Thiamine (entries 1 to 190 of 381)

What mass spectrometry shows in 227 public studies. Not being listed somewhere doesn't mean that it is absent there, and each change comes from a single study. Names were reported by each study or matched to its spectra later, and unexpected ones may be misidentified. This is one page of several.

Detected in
  blood plasma (Mus musculus) | 15 studies
  liver (Mus musculus) | 14 studies
  feces (Homo sapiens) | 11 studies
  heart (Mus musculus) | 11 studies
  blood serum (Mus musculus) | 11 studies
  infected red blood cells (Plasmodium falciparum with Homo sapiens) | 10 studies
  cecal contents (Mus musculus) | 9 studies
  feces (Mus musculus) | 6 studies
  urine (Homo sapiens) | 5 studies
  blood plasma (Homo sapiens) | 4 studies
  kidney (Mus musculus) | 4 studies
  feces (microbial community with Homo sapiens) | 4 studies
  feces (Acinonyx jubatus) | 3 studies
  A549 cells (Homo sapiens) | 3 studies
  lung (Mus musculus) | 3 studies
  cecum (Mus musculus) | 3 studies
  blood plasma (Rattus norvegicus) | 3 studies
  liver (Rattus norvegicus) | 3 studies
  skeletal muscle (Bos taurus) | 2 studies
  breast cancer cell lines (Homo sapiens) | 2 studies
  kidney cancer cell lines (Homo sapiens) | 2 studies
  liver cancer cell lines (Homo sapiens) | 2 studies
  prostate cancer cell lines (Homo sapiens) | 2 studies
  liver (Homo sapiens) | 2 studies
  multiple myeloma cells (Homo sapiens) | 2 studies
  U2OS cells (Homo sapiens) | 2 studies
  left ventricle (Homo sapiens) | 2 studies
  quadriceps muscle (Mus musculus) | 2 studies
  small intestine contents (Mus musculus) | 2 studies
  CD4+ T cells (Mus musculus) | 2 studies
  cerebral cortex (Mus musculus) | 2 studies
  colon contents (Mus musculus) | 2 studies
  frontal cortex (Mus musculus) | 2 studies
  brain (Mus musculus) | 2 studies
  spleen (Mus musculus) | 2 studies
  hippocampus (Rattus norvegicus) | 2 studies
  right ventricle (Rattus norvegicus) | 2 studies
  cultured cells (Saccharomyces cerevisiae) | 2 studies
  eggs (Aedes albopictus) | 1 study
  edible part (Allium cepa) | 1 study
  edible part (Allium sativum) | 1 study
  whole animal (Aphaenogaster picea) | 1 study
  whole body (Apis mellifera) | 1 study
  merozoites (Babesia divergens) | 1 study
  cultured cells (Bacteria) | 1 study
  edible part (Beta vulgaris) | 1 study
  whole animal (Caenorhabditis elegans) | 1 study
  blood serum (Canis lupus familiaris) | 1 study
  MDCK cells (Canis lupus familiaris) | 1 study
  feces (Canis lupus familiaris) | 1 study
  edible part (Capsicum annuum) | 1 study
  edible part (Cicer arietinum) | 1 study
  mixed tissues (Crataegus pinnatifida) | 1 study
  edible part (Daucus carota) | 1 study
  head (Drosophila melanogaster) | 1 study
  fruit (Eriobotrya japonica) | 1 study
  cultured cells (Escherichia coli) | 1 study
  cultured cells (Fusobacterium nucleatum) | 1 study
  plant tissue (Glycine max) | 1 study
  edible part (Glycine max) | 1 study
  autonomic ganglia cancer cell lines (Homo sapiens) | 1 study
  biliary tract cancer cell lines (Homo sapiens) | 1 study
  bone cancer cell lines (Homo sapiens) | 1 study
  central nervous system cancer cell lines (Homo sapiens) | 1 study
  endometrium cancer cell lines (Homo sapiens) | 1 study
  haematopoietic and lymphoid cancer cell lines (Homo sapiens) | 1 study
  large intestine cancer cell lines (Homo sapiens) | 1 study
  lung cancer cell lines (Homo sapiens) | 1 study
  esophagus cancer cell lines (Homo sapiens) | 1 study
  ovary cancer cell lines (Homo sapiens) | 1 study
  pancreas cancer cell lines (Homo sapiens) | 1 study
  pleura cancer cell lines (Homo sapiens) | 1 study
  salivary gland cancer cell lines (Homo sapiens) | 1 study
  skin cancer cell lines (Homo sapiens) | 1 study
  soft tissue cancer cell lines (Homo sapiens) | 1 study
  stomach cancer cell lines (Homo sapiens) | 1 study
  thyroid cancer cells (Homo sapiens) | 1 study
  upper aerodigestive tract cancer cell lines (Homo sapiens) | 1 study
  urinary tract cancer cells (Homo sapiens) | 1 study
  pancreas (Homo sapiens) | 1 study
  Jurkat cells (Homo sapiens) | 1 study
  keratinocytes (Homo sapiens) | 1 study
  melanoma cells (Homo sapiens) | 1 study
  BeWo cells (Homo sapiens) | 1 study
  pluripotent stem cells (Homo sapiens) | 1 study
  induced neurons (Homo sapiens) | 1 study
  OVCAR-8 cells (Homo sapiens) | 1 study
  prostate (Homo sapiens) | 1 study
  AML cell lines (Homo sapiens) | 1 study
  B-cell ALL cell lines (Homo sapiens) | 1 study
  B-cell lymphoma cell lines (Homo sapiens) | 1 study
  CML cell lines (Homo sapiens) | 1 study
  Ewing sarcoma cell lines (Homo sapiens) | 1 study
  T-cell ALL cell lines (Homo sapiens) | 1 study
  T-cell lymphoma cell lines (Homo sapiens) | 1 study
  bile duct cancer cell lines (Homo sapiens) | 1 study
  chondrosarcoma cell lines (Homo sapiens) | 1 study
  colorectal cancer cell lines (Homo sapiens) | 1 study
  endometrial cancer cell lines (Homo sapiens) | 1 study
  esophageal cancer cell lines (Homo sapiens) | 1 study
  giant cell tumor cells (Homo sapiens) | 1 study
  glioma cells (Homo sapiens) | 1 study
  other leukemia cell lines (Homo sapiens) | 1 study
  NSCLC cell lines (Homo sapiens) | 1 study
  small cell lung cancer cells (Homo sapiens) | 1 study
  Burkitt lymphoma cell lines (Homo sapiens) | 1 study
  diffuse large B-cell lymphoma cell lines (Homo sapiens) | 1 study
  Hodgkin lymphoma cell lines (Homo sapiens) | 1 study
  medulloblastoma cell lines (Homo sapiens) | 1 study
  melanoma cell lines (Homo sapiens) | 1 study
  mesothelioma cell lines (Homo sapiens) | 1 study
  neuroblastoma cell lines (Homo sapiens) | 1 study
  osteosarcoma cell lines (Homo sapiens) | 1 study
  ovarian cancer cell lines (Homo sapiens) | 1 study
  pancreatic cancer cell lines (Homo sapiens) | 1 study
  fibroblasts (Homo sapiens) | 1 study
  breast milk (Homo sapiens) | 1 study
  xenograft tumor (Homo sapiens with Mus musculus) | 1 study
  HK-2 cells (Homo sapiens) | 1 study
  786-O cells (Homo sapiens) | 1 study
  786-M1A cells (Homo sapiens) | 1 study
  786-M2A cells (Homo sapiens) | 1 study
  HOG cells (Homo sapiens) | 1 study
  thyroid (Homo sapiens) | 1 study
  fallopian tube epithelial cells (Homo sapiens) | 1 study
  ovarian cancer cells (Homo sapiens) | 1 study
  A549 cells (Homo sapiens with Rickettsia parkeri) | 1 study
  esophagus (Homo sapiens) | 1 study
  glioblastoma cells (Homo sapiens) | 1 study
  JHOC-5 cells (Homo sapiens) | 1 study
  skin-derived cells (Homo sapiens) | 1 study
  BT-474 cells (Homo sapiens) | 1 study
  CAL-120 cells (Homo sapiens) | 1 study
  HCC1806 cells (Homo sapiens) | 1 study
  Hs 578T cells (Homo sapiens) | 1 study
  MCF7 cells (Homo sapiens) | 1 study
  MDA-MB-231 cells (Homo sapiens) | 1 study
  MDA-MB-468 cells (Homo sapiens) | 1 study
  SUM159PT cells (Homo sapiens) | 1 study
  pulmonary artery smooth muscle cells (Homo sapiens) | 1 study
  lymphoblastoid cells (Homo sapiens) | 1 study
  T cells (Homo sapiens) | 1 study
  MIA PaCa-2 cells (Homo sapiens) | 1 study
  iPSC-derived microglia (Homo sapiens) | 1 study
  red blood cells (Homo sapiens) | 1 study
  red blood cells (Homo sapiens with Babesia divergens) | 1 study
  IMR-90 cells (Homo sapiens) | 1 study
  H1299 cells (Homo sapiens) | 1 study
  A-498 cells (Homo sapiens) | 1 study
  UMRC-2 cells (Homo sapiens) | 1 study
  UMRC-6 cells (Homo sapiens) | 1 study
  clear cell renal cell carcinoma (Homo sapiens) | 1 study
  kidney (Homo sapiens) | 1 study
  right atrium (Homo sapiens) | 1 study
  right ventricle (Homo sapiens) | 1 study
  lymphoblastoid cell lines (Homo sapiens) | 1 study
  neural progenitor cells (Homo sapiens) | 1 study
  iPSC-derived neural progenitor cells (Homo sapiens) | 1 study
  iPSC-derived forebrain neurons (Homo sapiens) | 1 study
  edible part (Lactuca sativa) | 1 study
  liver (Macaca fascicularis) | 1 study
  hepatic portal vein serum (Macaca fascicularis) | 1 study
  plant tissue (Manihot esculenta) | 1 study
  several tissues (Marchantia polymorpha) | 1 study
  gut (Mus musculus) | 1 study
  duodenum content (Mus musculus) | 1 study
  bone marrow (Mus musculus) | 1 study
  small intestinal content (Mus musculus) | 1 study
  feces (Mus musculus with Bacteroides acidifaciens) | 1 study
  feces (Mus musculus with Clostridia) | 1 study
  feces (Mus musculus with Escherichia coli) | 1 study
  NIH-3T3 cells (Mus musculus) | 1 study
  glioblastoma neurospheres (Mus musculus) | 1 study
  hypothalamus (Mus musculus) | 1 study
  nucleus accumbens (Mus musculus) | 1 study
  cecal contents (Mus musculus with Clostridioides difficile) | 1 study
  tumor interstitial fluid (Mus musculus) | 1 study
  cecal contents (Mus musculus with Citrobacter portucalensis) | 1 study
  feces (Mus musculus with Anaerostipes sp.) | 1 study
  feces (Mus musculus with Citrobacter portucalensis) | 1 study
  blood serum (Mus musculus with Anaerostipes sp.) | 1 study
  blood serum (Mus musculus with Citrobacter portucalensis) | 1 study
  urine (Mus musculus) | 1 study
  urine (Mus musculus with Bacteroides thetaiotaomicron with Collinsella aerofaciens with Eubacterium rectale with Parabacteroides distasonis with Edwardsiella tarda) | 1 study
  urine (Mus musculus with Bacteroides thetaiotaomicron with Collinsella aerofaciens with Eubacterium rectale with Parabacteroides distasonis with Edwardsiella tarda with Clostridium sporogenes) | 1 study
  urine (Mus musculus with Clostridium sporogenes) | 1 study
  urine (Mus musculus with Citrobacter portucalensis) | 1 study
  blood plasma (Mus musculus with Plasmodium chabaudi) | 1 study
  cerebrospinal fluid (Mus musculus) | 1 study
  stress erythroid progenitors (Mus musculus) | 1 study